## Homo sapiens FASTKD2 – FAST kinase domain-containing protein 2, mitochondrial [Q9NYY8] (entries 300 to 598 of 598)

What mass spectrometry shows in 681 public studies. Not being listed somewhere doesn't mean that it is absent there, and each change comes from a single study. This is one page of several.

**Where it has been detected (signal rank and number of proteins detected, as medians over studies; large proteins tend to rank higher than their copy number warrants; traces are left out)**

  Huh7 cells (Homo sapiens with SARS coronavirus); no. 3400 of 6500 (1 study)
  primary hepatocytes; no. 3200 of 5400 (2 studies, 2500 to 3800)
  Panc-1 cells; no. 3500 of 6600 (5 studies, 2400 to 3800)
  liver; no. 3500 of 6600 (4 studies, 1900 to 4100)
  pancreatic stellate cells; no. 2800 of 4200 (1 study)
  osteoblasts; no. 3600 of 7100 (1 study)
  MFM223 and MDA-MB-231 cells; no. 3600 of 6900 (1 study)
  kidney tubules; no. 3100 of 5000 (1 study)
  stem cell-derived cerebral organoids; no. 3200 of 5600 (1 study)
  HFFF-TERT fibroblasts (Homo sapiens with Human betaherpesvirus 5); no. 3600 of 7000 (2 studies, 3200 to 4100)
  NCI-H2030 cells; no. 3300 of 5600 (2 studies, 2700 to 3800)
  diffuse intrinsic pontine glioma cells; no. 2800 of 4100 (1 study)
  MOLM-13 cells; no. 3400 of 5800 (3 studies, 2700 to 3900)
  iPSC-derived astrocytes; no. 3600 of 6800 (3 studies, 2900 to 4500)
  patient-derived tumoroids; no. 3600 of 6600 (1 study)
  OCI-AML3 cells; no. 3100 of 5100 (2 studies, 2800 to 3500)
  Huh7 xenograft tumor (Homo sapiens with Mus musculus); no. 2900 of 4400 (1 study)
  Merkel cell carcinoma xenograft tumor (Homo sapiens with Mus musculus); no. 4600 of 11000 (1 study)
  iPSC-derived cardiomyocyte differentiation culture; no. 2900 of 4400 (1 study)
  glioma stem cells; no. 3700 of 7000 (3 studies, 2000 to 4100)
  cardiac organoids; no. 3200 of 5100 (2 studies, 2300 to 4100)
  hepatocytes; no. 3200 of 5200 (2 studies, 3100 to 3300)
  LP-1 cells; no. 4100 of 8100 (1 study)
  colon organoids; no. 3900 of 7500 (1 study)
  DLD-1 cells; no. 4300 of 8900 (3 studies, 3500 to 4500)
  T cells; no. 3200 of 4900 (2 studies, 2800 to 3600)
  PL-21 cells; no. 3500 of 5700 (1 study)
  RS4;11 cells; no. 3500 of 5800 (1 study)
  hepatic stellate cells; no. 3700 of 6400 (1 study)
  HFFF-TERT fibroblasts (Homo sapiens with Vaccinia virus); no. 3800 of 6900 (2 studies, 3300 to 4400)
  UM-UC-3 cells; no. 3300 of 5200 (1 study)
  synovial membrane; no. 3800 of 7000 (1 study)
  A1847 cells; no. 3100 of 4400 (1 study)
  PNT1A cells; no. 3400 of 5300 (1 study)
  HFFF-TERT fibroblasts; no. 3900 of 6900 (2 studies, 3300 to 4400)
  RC-K8 cells; no. 4100 of 7800 (1 study)
  LM2 cells; no. 4000 of 7400 (1 study)
  prostate cancer organoids; no. 3900 of 7100 (1 study)
  colon goblet cells; no. 3900 of 6800 (1 study)
  brain microvascular endothelial cells; no. 3300 of 4900 (3 studies, 2300 to 4700)
  colon mucosa; no. 3300 of 4900 (1 study)
  cervical squamous cell carcinoma cells; no. 3800 of 6300 (1 study)
  Capan-2 cells; no. 3300 of 4900 (1 study)
  proximal tubular epithelial cells; no. 3800 of 6400 (1 study)
  Hs 578T cells; no. 3600 of 5600 (2 studies, 3400 to 3700)
  IGROV1 cells; no. 3400 of 5200 (1 study)
  IMR-90 cells; no. 4100 of 7500 (1 study)
  BJ-5ta cells; no. 3800 of 6400 (1 study)
  iPSC-derived myoblasts; no. 3600 of 5700 (1 study)
  ARPE-19 cells; no. 4400 of 8300 (1 study)
  soleus muscle; no. 3700 of 5800 (1 study)
  liver metastasis; no. 4000 of 7000 (1 study)
  SK-N-BE(2) cells; no. 3900 of 6600 (2 studies, 2900 to 4900)
  ML-2 cells; no. 3700 of 5800 (1 study)
  NIH:OVCAR-3 cells; no. 3400 of 4900 (1 study)
  iPSC-derived astrocytes (Homo sapiens with JC polyomavirus); no. 4200 of 7600 (1 study)
  kidney; no. 3900 of 6400 (1 study)
  prefrontal cortex; no. 4500 of 8500 (1 study)
  OVCAR-8 cells; no. 4000 of 6600 (1 study)
  liver spheroids; no. 3800 of 5900 (1 study)
  OVSAHO cells; no. 3500 of 5000 (1 study)
  skin tumor; no. 4000 of 6500 (1 study)
  HFFF-TERT fibroblasts (Homo sapiens with human cytomegalovirus); no. 4200 of 7300 (1 study)
  pericytes; no. 4000 of 6500 (1 study)
  pancreatic islets; no. 3800 of 5800 (2 studies, 3200 to 4300)
  JeKo-1 cells; no. 3700 of 5500 (1 study)
  jejunal enteroids; no. 4100 of 6700 (1 study)
  AMO-1 cells; no. 3600 of 5300 (1 study)
  mesenchymal stem cells; no. 4200 of 6900 (2 studies, 3100 to 5200)
  cerebral organoids; no. 3700 of 5400 (1 study)
  monocyte-derived macrophages; no. 4100 of 6300 (2 studies, 4000 to 4100)
  AML cells; no. 4200 of 6600 (1 study)
  iPSC-derived neural cells; no. 4700 of 8300 (1 study)
  placenta barrier model; no. 4300 of 7000 (1 study)
  OPM-2 cells; no. 4600 of 8100 (1 study)
  EA.hy926 cells; no. 4600 of 7900 (2 studies, 4200 to 4900)
  KM12L4a cells; no. 3900 of 5600 (1 study)
  intestinal epithelial cell monolayers; no. 3800 of 5500 (1 study)
  LX-2 cells; no. 4400 of 7300 (2 studies, 4300 to 4500)
  T-ALL cells; no. 4500 of 7500 (1 study)
  pericytes (Homo sapiens with Human immunodeficiency virus 1 with Severe acute respiratory syndrome coronavirus 2); no. 4200 of 6500 (1 study)
  organotypic epidermis; no. 4300 of 6700 (1 study)
  valve interstitial cells; no. 4500 of 7600 (1 study)
  iPSC-derived dopaminergic neurons; no. 4900 of 8800 (1 study)
  iPSC-derived macrophages; no. 5000 of 9100 (1 study)
  VCaP cells; no. 4500 of 7100 (1 study)
  Kasumi-1 cells; no. 4100 of 5900 (1 study)
  embryoid bodies; no. 4500 of 7200 (1 study)
  transplanted colon organoids; no. 4400 of 6700 (1 study)
  bone marrow plasma cells; no. 4100 of 5900 (1 study)
  RCC4 cells; no. 4300 of 6300 (1 study)
  pericytes (Homo sapiens with Severe acute respiratory syndrome coronavirus 2); no. 4400 of 6500 (1 study)
  MV4-11 cells; no. 4700 of 7400 (3 studies, 3900 to 5100)
  mesangial cells; no. 4500 of 6800 (1 study)
  lung; no. 5400 of 9800 (2 studies, 4400 to 6500)
  mammary xenograft tumor (Homo sapiens with Mus musculus); no. 5000 of 8300 (1 study)
  mobilized peripheral blood CD34+ cells; no. 5000 of 8300 (1 study)
  brain endothelial cells; no. 5100 of 8500 (1 study)
  CD34+ hematopoietic stem/progenitor cells; no. 4600 of 7000 (1 study)
  SEM cells; no. 5000 of 8100 (1 study)
  HUVEC; no. 4900 of 7500 (4 studies, 3300 to 5500)
  ovarian tumor; no. 5100 of 8100 (2 studies, 4800 to 5400)
  dermal fibroblasts; no. 4800 of 7200 (2 studies, 4100 to 5600)
  skin organoid epidermis; no. 4800 of 7100 (1 study)
  leukemic stem/progenitor cells; no. 5100 of 7800 (1 study)
  MD55A3 cells; no. 5100 of 7700 (1 study)
  endothelial colony forming cells; no. 5300 of 8300 (1 study)
  aortic endothelial cells; no. 5400 of 8600 (1 study)
  iPSC-derived neuronal cells; no. 5200 of 7600 (1 study)
  iPSC-derived retinal pigment epithelium; no. 5200 of 7600 (1 study)
  kidney endothelial cells; no. 5600 of 8500 (1 study)
  lung endothelial cells; no. 5600 of 8500 (1 study)
  cardiac endothelial cells; no. 5800 of 8400 (1 study)
  head and neck squamous cell carcinoma tumor; no. 6000 of 9200 (1 study)

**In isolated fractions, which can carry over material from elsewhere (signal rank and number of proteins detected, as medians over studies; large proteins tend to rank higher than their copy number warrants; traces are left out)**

  U2OS cells, mitochondria; no. 180 of 2100 (1 study)
  SHEP21N cells, membranes; no. 330 of 3200 (1 study)
  SH-SY5Y cells, mitochondria; no. 370 of 3000 (1 study)
  PC-3 cells, membranes; no. 590 of 4600 (1 study)
  K562 cells, mitochondria; no. 560 of 3100 (1 study)
  MIA PaCa-2 cells, cell surface; no. 370 of 1300 (1 study)
  K562 cells, lysosomal insoluble fraction; no. 630 of 3600 (1 study)
  K562 cells, mitochondria soluble fraction; no. 520 of 2200 (1 study)
  HEK293 cells, mitochondria; no. 690 of 3100 (6 studies, 270 to 2000)
  HEK293T cells, mitochondria; no. 660 of 2700 (2 studies, 620 to 710)
  HEK293 cells, polysome fractions 9-10; no. 680 of 2900 (1 study)
  HCT116 cells, nucleus; no. 880 of 4700 (1 study)
  K562 cells, lysosomes; no. 940 of 3700 (1 study)
  U2OS cells, mitochondrial membranes; no. 1000 of 3600 (1 study)
  HEK293 cells, nucleoplasm; no. 1200 of 4000 (1 study)
  RPE1 cells, chromatin; no. 1400 of 4600 (1 study)
  fibroblasts, organelles; no. 1700 of 6700 (1 study)
  fibroblasts, organelles (Homo sapiens with Murine respirovirus); no. 1800 of 6700 (1 study)

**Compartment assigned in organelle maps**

  mitochondrion; U2OS cells, NCI-H1975 cells, NCI-H2009 cells, Flp-In 293 cells, MRC-5 cells, fibroblasts, HFFF2 cells, liver, HEK293 cells, THP-1 cells, iNeurons, CFBE41o- cells, A549 cells

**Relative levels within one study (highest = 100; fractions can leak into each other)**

  biliary tract cancer cell lines 100, pleura cancer cell lines 63, soft tissue cancer cell lines 61, liver cancer cell lines 54, down to haematopoietic and lymphoid cancer cell lines 29
  HCC2157 cells 100, MDA-MB-468 cells 73, HCC1599 cells 66, BT-549 cells 63, down to HCC1937 cells 39
  RKO cells 100, induced pluripotent stem cells 57, HT-29 cells 40
  embryonic stem cells 100, foreskin fibroblasts 56, embryoid bodies 54
  ACHN cells 100, A-498 cells 35, Caki-1 cells 30, Caki-2 cells 19
  HL-60 cells 100, SET-2 cells 78, SD-1 cells 57, KG-1 cells 53, down to Kasumi-1 cells 18
  SH-4 cells 100, G-361 cells 68, SK-MEL-3 cells 57, SK-MEL-1 cells 48, down to A375 cells 16
  SU.86.86 cells 100, KYSE-270 cells 91, TT cells 42, COR-L24 cells 28
  HepG2 cells 100, SNU-182 cells 62, HuH-1 cells 61, HuH-6 cells 59, down to Huh7 cells 30
  BLM cells 100, SK-MEL-147 cells 71, NCI-H1975 cells 70, SK-MEL-2 cells 62, down to MCF7 cells 36
  MIA PaCa-2 cells 100, HPAC cells 99, AsPC-1 cells 64, Panc 10.05 cells 47, down to SW1990 cells 31
  HepG2 cells 100, SNU-182 cells 62, HuH-1 cells 61, Huh-6 cells 59, down to Huh7 cells 31
  fractions of HEK293T cells: whole 100, microsomes 26, REEP5-positive ER membrane vesicles 24
  fractions of HEK293T cells: whole 100, SEC61b-positive ER membrane vesicles 67, microsomes 40
  fractions of MDA-MB-231 cells: motile vesicles 100, blebbisomes 50, large extracellular vesicles 15, small extracellular vesicles 4

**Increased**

  primary B cells isolated from human peripheral blood and cultured; EBV infection (2 days) vs uninfected: 2.8× (n=3)
  primary B cells isolated from human peripheral blood and cultured; EBV infection (4 days) vs uninfected: 2.9× (n=3)
  primary B cells isolated from human peripheral blood and cultured; EBV infection (7 days) vs uninfected: 2.1× (n=3)
  primary B cells isolated from human peripheral blood and cultured; EBV infection (14 days) vs uninfected: 1.9× (n=3)
  primary B cells isolated from human peripheral blood and cultured; EBV infection (28 days) vs uninfected: 1.8× (n=3)
  colon tissue from colorectal cancer patients; colorectal cancer tumor vs adjacent normal tissue: 1.8× (n=45)
  adipocytes differentiated in culture from stromal vascular fraction cells of human subcutaneous adipose tissue; rosiglitazone vs solvent control: 2× (n=7)
  FACS-sorted erythroid cells from in vitro differentiation of human CD34+ hematopoietic stem and progenitor cells; polychromatophilic stage vs late basophilic stage: 1.9× (n=4)
  laser-microdissected epithelial cells from human fallopian tube lesions and high-grade serous carcinoma; invasive carcinoma vs FOXJ1-negative epithelium: 2.1× (n=6)
  human HEK293 cells; MFN2-FLAG re-expression vs MFN2 knockout: 1.6× (n=5)
  human HFF-1 foreskin fibroblasts; HCMV infection (72 h) vs mock, in ZAP knockout cells: 2× (n=4)
  human induced pluripotent stem cells 201B7 vs human dermal fibroblasts HDF1388 in culture; iPSC 201B7 vs parental dermal fibroblasts: 4.5× (n=3)
  human NGN3-inducible iPSC-derived neurons (NGN3m line) differentiated in culture; day 5 vs day 3 of doxycycline-induced NGN3 differentiation: 1.8× (n=3)
  immune cell-depleted cell pellets (tumor, hepatocyte and stromal cells) from liver tissue of patients with hepatocellular carcinoma; hepatocellular carcinoma tumor vs adjacent non-tumorous liver: 2.1× (n=29)
  IL-2 expanded human MAIT cells isolated from blood and cultured; stimulation (anti-CD3/CD28, IL-12, IL-18, 18 h) vs IL-2 only: 1.6× (n=4)
  mitochondria isolated from human MCF-7 cells; ruxolitinib vs untreated, both in hypoxia (1% O2): 11×
  primary human nasal epithelial cells differentiated at air-liquid interface; SARS-CoV-2 infection (72 h) vs mock infection: 1.8× (n=6)
  in vitro differentiated human SGBS adipocytes; 10 µM TCBPS vs DMSO (8 days): 1.5× (n=4)
  vastus lateralis skeletal muscle of adult men; long-term endurance training vs untrained, in men: 1.3× (n=9)
  human SK-N-BE2 neuroblastoma cells; VZV infection (22 h) vs uninfected: 1.5× (n=4)
  human U-2 OS osteosarcoma cells; 32 °C vs 37 °C in non-silencing control cells: 1.7× (n=4)
  human U-2 OS osteosarcoma cells; 32 °C vs 37 °C in CPSF6 knockdown cells: 1.5× (n=4)

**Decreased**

  human A549 cells; PR8 wild-type influenza A virus infection vs mock: 1.8× (n=6)
  human A549 cells; PR8 virus with NS1 F103/M106 infection vs mock: 1.9× (n=6)
  human A549 lung adenocarcinoma cells pre-treated with interferon alpha; RTCB knockout vs non-targeting control, both pre-treated with interferon alpha: 1.6× (n=4)
  human BxPC-3 pancreatic ductal adenocarcinoma cells; RS-35d (20 µM, 24 h) vs DMSO vehicle: 2.7× (n=3)
  human C3A hepatocellular carcinoma cells; 3D culture vs 2D culture: 1.6× (n=3)
  cultured human cancer cells; IMT1 (24 h) vs untreated: 5.2× (n=5)
  cultured human cancer cells; IMT1 (48 h) vs untreated: 3.7× (n=5)
  cultured human cancer cells; IMT1 (96 h) vs untreated: 2.5× (n=5)
  human cerebral organoids derived from stem cells; day 25 vs day 0 of differentiation: 2× (n=4)
  human cerebral organoids derived from stem cells; day 43 vs day 0 of differentiation: 2× (n=4)
  human cerebral organoids derived from stem cells; day 70 vs day 0 of differentiation: 2.3× (n=4)
  human cerebral organoids derived from stem cells; day 120 vs day 0 of differentiation: 2.3× (n=4)
  differentiated epithelial cells of human colon organoids grown in vitro vs stem cells of human colon organoids grown in vitro; differentiated cells vs stem cells: 1.5× (n=3)
  10-week cortical organoids differentiated from human induced pluripotent stem cells vs human induced pluripotent stem cells (UCLiOO017-A-1 line); cortical organoids (BrainPhys medium) vs undifferentiated iPSCs: 4.4× (n=3)
  cultured human cells; covalent PIN1 inhibitor CL41 vs DMSO: 1.4× (n=2)
  cultured human cells; FBL knockdown vs scrambled control, 96 h: 1.5× (n=3)
  human neural stem cells differentiated in culture for 14 days vs human neural stem cells in culture; 14 days of differentiation (PBS) vs undifferentiated: 1.6× (n=3)
  human DU145 prostate cancer cells; GC7 vs untreated: 3.4× (n=3)
  embryoid bodies differentiated from human hi12 iPSCs vs human hi12 induced pluripotent stem cells; embryoid bodies vs iPSCs: 1.5× (n=3)
  embryoid bodies differentiated from human H9 embryonic stem cells vs human H9 embryonic stem cells; embryoid body differentiation vs undifferentiated stem cells: 1.7× (n=3)
  embryoid bodies differentiated from human HS980 embryonic stem cells vs human HS980 embryonic stem cells; embryoid body differentiation vs undifferentiated stem cells: 1.9× (n=3)
  human HAP1 cells; USP18 knockout vs wild type, both treated with IFN: quantified only in WT + IFN (n=3)
  human HEK293 cells; MFN2 knockout vs wild type: 1.6× (n=5)
  human HEK293 cells; COX6B1 knockout vs wild type: 2.4× (n=3)
  human HEK293T cells; chronic heat stress 39 °C for 1 day vs 37 °C, Hsp90α knockout: 1.9× (n=3)
  human HEK293T cells; chronic heat stress 39 °C for 4 days vs 37 °C, Hsp90α knockout: 1.9× (n=3)
  human HEK293T cells; chronic heat stress 39 °C for 1 day vs 37 °C, Hsp90β knockout: 2× (n=3)
  human HEK293T cells; chronic heat stress 39 °C for 4 days vs 37 °C, Hsp90β knockout: 2.1× (n=3)
  human HFFF-TERT telomerase-immortalised foreskin fibroblasts; MVA infection (12 h) vs mock-infected: 1.4× (n=2)
  human HT29 colorectal cancer cells; PHD2 and GSTP1 double knockout vs control: 1.7× (n=3)
  human HT-29 colorectal adenocarcinoma cells; 25 µM mitragynine (24 h) vs DMSO vehicle: 2.5× (n=5)
  human HT-29 colorectal adenocarcinoma cells; 50 µM mitragynine (24 h) vs DMSO vehicle: 2.5× (n=5)
  human Huh7.5 hepatoma cells transduced with lentivirus; Zika virus infection vs mock, in empty-vector control cells: 2.5× (n=4)
  proliferative early-passage human IMR90 lung fibroblasts; serum starvation (0.01% FBS, 1 day) vs complete medium: 1.7× (n=3)
  induced hepatocytes differentiated from human iPSCs in culture vs human induced pluripotent stem cells; induced hepatocytes vs iPSCs, both control: 2.8× (n=5)
  human hiPSC-derived Ngn2-induced neurons vs human hiPSCs; Ngn2-induced neurons (18 days) vs hiPSCs: 4× (n=2)
  H9 human embryonic stem cells differentiating into induced neurons by NGN2 induction; day 6 vs day 0 of neuronal differentiation: 1.4× (n=2)
  H9 human embryonic stem cells differentiating into induced neurons by NGN2 induction; day 8 vs day 0 of neuronal differentiation: 2× (n=2)
  H9 human embryonic stem cells differentiating into induced neurons by NGN2 induction; day 10 vs day 0 of neuronal differentiation: 2.4× (n=2)
  H9 human embryonic stem cells differentiating into induced neurons by NGN2 induction; day 12 vs day 0 of neuronal differentiation: 2.4× (n=2)
  human iPSC-derived cells carrying doxycycline-inducible NGN2, cultured feeder-free; day 7 of neuronal induction vs undifferentiated iPSCs: 2.4× (n=3)
  human iPSC-derived cells carrying doxycycline-inducible NGN2, cultured feeder-free; day 14 of neuronal induction vs undifferentiated iPSCs: 2.4× (n=3)
  human iPSC-derived endothelial cells vs human induced pluripotent stem cells; iPSC-derived endothelial cells (day 21) vs undifferentiated iPSCs: 2.2× (n=3)
  human induced pluripotent stem cells differentiated into keratinocytes in culture; day 17 of differentiation vs day 0: 2.7× (n=5)
  human KOLF2.1J iPSCs differentiated into neurons in culture; day 7 of neuronal differentiation vs undifferentiated iPSCs: 1.9× (n=5)
  human KOLF2.1J iPSCs differentiated into neurons in culture; day 10 of neuronal differentiation vs undifferentiated iPSCs: 1.9× (n=5)
  human KOLF2.1J iPSCs differentiated into neurons in culture; day 14 of neuronal differentiation vs undifferentiated iPSCs: 2.9× (n=5)
  human KOLF2.1J iPSCs differentiated into neurons in culture; day 21 of neuronal differentiation vs undifferentiated iPSCs: 2.8× (n=5)
  human NGN3-inducible iPSC-derived neurons (NGN3m line) differentiated in culture; day 3 vs day 0 of doxycycline-induced NGN3 differentiation: 1.8× (n=3)
  human Ff-I01 iPSCs differentiated into hepatocyte-like cells in 2D culture; day 4 of differentiation vs day 0 iPSCs: 1.5× (n=2)
  human Ff-I01 iPSCs differentiated into hepatocyte-like cells in 2D culture; day 9 of differentiation vs day 0 iPSCs: 1.4× (n=3)
  human Ff-I01 iPSCs differentiated into hepatocyte-like cells in 2D culture; day 11 of differentiation vs day 0 iPSCs: 1.5× (n=3)
  human Ff-I01 iPSCs differentiated into hepatocyte-like cells in 2D culture; day 13 of differentiation vs day 0 iPSCs: 1.4× (n=3); this study has 2 more such comparisons
  human jejunal enteroids derived from adult stem cells; apical-out suspension culture vs Matrigel culture, both in differentiation medium for 6 days: 2.1× (n=4)
  human K029A melanoma cells; chronic BRAF-inhibitor resistant vs parental, both DMSO-treated: 1.5× (n=3)
  human K562 cells with SNORD91A gene inactivated; PMA vs untreated, in SNORD91A-inactivated cells: 1.5× (n=4)
  lysosomes isolated by Lyso-IP from human K562 CRISPRi cells (total lysosomal extract); MYLIP knockdown vs non-targeting control: 1.4× (n=3)
  lysosomes isolated by Lyso-IP from human K562 CRISPRi cells (total lysosomal extract); ATP6V1E1 knockdown vs non-targeting control: 1.5× (n=3)
  human LM3 hepatocellular carcinoma cells; MALAT1 knockdown vs negative control: 1.7× (n=3)
  human LUHMES cells differentiated towards neurons in culture; day 15 of differentiation vs day 0, wild type: 3.8× (n=3)
  human MCF10A cells; TGF-β1 (10 days) vs untreated: 1.4× (n=2)
  human MCF7 breast cancer cells; long-term estrogen-deprived (LTED) vs parental, both serum-starved and unstimulated: 1.9× (n=3)
  human MCF7 breast cancer cells; long-term estrogen-deprived (LTED) cells in their own estrogen-free medium vs parental cells in normal medium: 2.4× (n=3)
  human MCF7 breast cancer cells; long-term estrogen deprivation vs parental regular medium: 2.4× (n=3)
  human MDA-MB-231 breast cancer cells; palbociclib (7 days) vs DMSO, in serum-containing medium: 1.8× (n=2)
  human MDA-MB-231 breast cancer cells; palbociclib (7 days) vs DMSO, serum-free medium for the last 24 h: 1.6× (n=3)
  human MOLM-14 acute myeloid leukemia cells; crenolanib plus HPI-1 combination vs DMSO control: 1.4× (n=3)
  primary human myotubes differentiated in culture from skeletal muscle myoblasts in serum-free medium; day 10 vs day 1 of differentiation, with IGF1: 3.5× (n=4)
  3D neural stem cell spheroids derived from human SBAD2 iPSCs by neural induction vs human SBAD2 induced pluripotent stem cells; day 21 neural stem cells vs day 0 iPSCs: quantified only in hiPSC D0 (n=5)
  human PANC-1 pancreatic cancer cells; RMC-7977 (168 h) vs DMSO: 1.6× (n=3)
  human PaTu-8902 pancreatic cancer cells; 500 nM brequinar (7 days) vs DMSO: 1.5× (n=3)
  human PaTu-8902 pancreatic cancer cells; 5 uM brequinar (7 days) vs DMSO: 1.9× (n=3)
  human PaTu-8988T pancreatic cancer cells; 5 uM brequinar (24 h) vs DMSO: 1.4× (n=3)
  human RD embryonal rhabdomyosarcoma cells; STAU1 knockdown vs control: 1.6× (n=3)
  human ReNcell neural stem cells differentiated into neurons; day 3 vs day 0 of neuronal induction, 2D culture: 3× (n=2)
  human ReNcell neural stem cells differentiated into neurons; day 8 vs day 0 of neuronal induction, 2D culture: 3.3× (n=2)
  human ReNcell neural stem cells differentiated into neurons; day 18 vs day 0 of neuronal induction, 2D culture: 2.4× (n=2)
  human ReNcell neural stem cells differentiated into neurons; day 3 vs day 0 of neuronal induction, 3D culture: 1.7× (n=2)
  human SEM B-cell acute lymphoblastic leukemia cells carrying an auxin-inducible degron on CTCF; CTCF degradation by IAA (48 h) vs untreated: 1.5× (n=3)
  human SH-SY5Y neuroblastoma cells; differentiated vs undifferentiated, wild type: 1.6× (n=3)
  human SH-SY5Y neuroblastoma cells; heterozygous USP7 knockout vs wild type, differentiated: 1.5× (n=3)
  human SH-SY5Y neuroblastoma cells; differentiation for 10 days vs undifferentiated, wild type: 2.4× (n=3)
  human SK-HEP-1 hepatocellular carcinoma cells; 3D culture vs 2D culture: 1.8× (n=4)
  human SU-DHL-6 diffuse large B cell lymphoma cells; EZH2 inhibitor vs DMSO: 1.7× (n=4)
  PMA-differentiated human THP-1 macrophages vs human THP-1 cells; PMA-differentiated M0 macrophages vs undifferentiated THP-1 monocytes: 1.8× (n=3)
  human U1 promonocytic cells latently infected with HIV-1; DON vs untreated: 1.5× (n=3)
  human U1 promonocytic cells latently infected with HIV-1; DON plus prostratin vs untreated: 1.6× (n=3)
  human U251 glioblastoma cells; 10 µM L41 (72 h) vs untreated: 1.5× (n=3)
  human WI-38 fibroblast cells; aging vs control: 2.3×

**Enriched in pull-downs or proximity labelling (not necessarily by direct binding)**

  anti-FLAG pull-downs from human 293FT cells; FLAG-SPSB1 pull-down vs empty vector pull-down: quantified only in SPSB1 bait (n=4)
  anti-FLAG pull-downs from human BT-12 atypical teratoid rhabdoid tumor cells; 3xFLAG-AMBRA1 pull-down vs 3xFLAG alone: 2.8× (n=5)
  streptavidin pull-downs of BioID-labelled proteins from human Flp-In T-REx 293 cells; UXT BioID vs EGFP BioID, starvation: 2.4× (n=3)
  poly(A) RNA-bound proteins from mitochondria isolated from 4-thiouridine-labelled human HEK293e cells; UV crosslinked vs non-crosslinked: 12× (n=6)
  streptavidin pull-downs of biotin-labelled proteins from human HEK293 cells expressing mitochondrial matrix-targeted APEX2; MTS-APEX2 labelling pull-down vs negative control: quantified only in MTS-APEX2 (n=3)
  anti-FLAG pull-downs from human HEK293T cells; NDUFAB1-FLAG pull-down vs wild-type control pull-down: 2.9× (n=3)
  human 293T cells; organic solvent extraction followed by Ti4+-IMAC capture vs total cell lysate: 14× (n=3)
  anti-GFP BiCAP pull-downs from human HEK293T cells co-expressing V1 and V2 constructs; FAM134B BiCAP pull-down vs control vector pull-down: 2.3× (n=3)
  anti-GFP BiCAP pull-downs from human HEK293T cells co-expressing V1 and V2 constructs; FAM134B BiCAP pull-down vs control vector pull-down, both with Torin 1: 3.2× (n=3)
  anti-FLAG pull-downs from human HEK293T cells expressing dCas9 and a CXCR4-targeting gRNA; MCP-VIRF2-ICP4-11-MLLx3 pull-down vs unfused MCP pull-down: quantified only in VIRF2-ICP4-MLLx3 (n=4)
  streptavidin pull-downs of biotinylated proteins from human HEK293 T-REx cells expressing miniTurboID-V5; PRICKLE2 miniTurboID vs miniTurboID alone: 3.1× (n=5)
  anti-HA pull-downs from human Huh7.5 hepatoma cells; HA-tagged IGF2BP2 pull-down vs empty-vector control pull-down, mock-infected: quantified only in IGF2BP2 mock (n=5)
  streptavidin pull-downs with biotinylated monobodies from human K562 cell lysate; D-DAM21 pull-down vs L-DAM21 pull-down: 2.9× (n=3)
  anti-HSP27 immunoprecipitations from human LNCaP prostate cancer cells; HSP27 immunoprecipitation vs beads-only control: 7.5× (n=3)
  anti-GFP pull-downs from human MCF-7 cells overexpressing GFP-tagged proteins vs anti-GFP pull-downs from human MCF-7 cells overexpressing GFP; GFP-TSPN6 pull-down vs GFP alone: quantified only in GFP-TSPN6 (n=4)
  anti-FLAG pull-downs from human MDA-MB-231 cells; Flag-UBL3 pull-down vs Flag-UBL3 C113/114A mutant pull-down: quantified only in Flag-UBL3 (n=3)
  RNA-binding protein eRIC pull-downs from cultured patient-derived human osteosarcoma cells; UV crosslinked vs non-crosslinked: 2.3× (n=8)
  anti-GFP pull-downs from human U2OS cells; GFP-FAM134B pull-down vs GFP alone: quantified only in FAM134B DMSO (n=3)

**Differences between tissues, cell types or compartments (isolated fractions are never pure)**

  Homo sapiens; cancer-associated fibroblasts vs cancer cell lines: 1.8× lower (n=3)
  Homo sapiens CD4+ T cells; membrane/organelle fraction vs cytosol, resting cells: 3.5× higher (n=3)
  Homo sapiens; fibroblasts vs iPSCs: 2.2× lower (n=3)
  Homo sapiens; foreskin fibroblasts vs H9 embryonic stem cells: 1.5× lower (n=3)
  Homo sapiens; foreskin fibroblasts vs HS980 embryonic stem cells: 1.8× lower (n=3)
  Homo sapiens; HCT116 vs HCT15 cells, both with BSA vehicle: 2.6× higher (n=6)
  human HEK293T cells expressing cleavable epitope-tagged REEP5; microsomes vs cell lysate: 3.9× lower (n=3)
  human HEK293T cells expressing cleavable epitope-tagged SEC61b; microsomes vs cell lysate: 2.5× lower (n=3)
  Homo sapiens; HepG2 cells vs PH5CH hepatocytes: 2× higher (n=3)
  Homo sapiens; HT-29 cells vs iPSCs: 1.4× lower (n=3)
  Homo sapiens; HUVECs vs iPSCs: 2.1× lower (n=3)
  extracellular vesicles from human MDA-MB-231 breast cancer cells; MoVes vs small EVs: 24× higher (n=3)
  human neural stem cells; nucleus vs whole cell input: 1.5× lower (n=4)
  human neural stem cells; nucleus vs cytosol: 1.5× lower (n=4)
  Homo sapiens; ductal organoids vs exocrine tissue: 7× lower (n=2)
  Homo sapiens; RKO cells vs iPSCs: 1.7× higher (n=3)
  Homo sapiens; SCC-25 cells vs HSC-6 cells: 1.8× higher (n=3)

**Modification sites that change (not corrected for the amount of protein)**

  S126 phosphorylation (Q9NYY8): human ML-1 cells; 10% serum (10 min) vs untreated: 5.9× lower (n=4)
  S126 phosphorylation (Q9NYY8): human pluripotent stem cells differentiating into cerebral organoids; 8 days vs 0 min of differentiation: 1.7× lower (n=4)
  S160 phosphorylation (Q9NYY8): human pancreatic ductal adenocarcinoma cells; copanlisib plus subasumstat (24 h) vs vehicle control (24 h): 1.9× higher (n=3)
  S708 phosphorylation (Q9NYY8): human pancreatic ductal adenocarcinoma cells; copanlisib plus subasumstat (24 h) vs vehicle control (24 h): 1.6× higher (n=3)
  T709 phosphorylation (Q9NYY8): human OVCAR5 ovarian cancer cells; cisplatin for 24 h vs untreated, V5 control cells: quantified only in V5 untreated (n=4)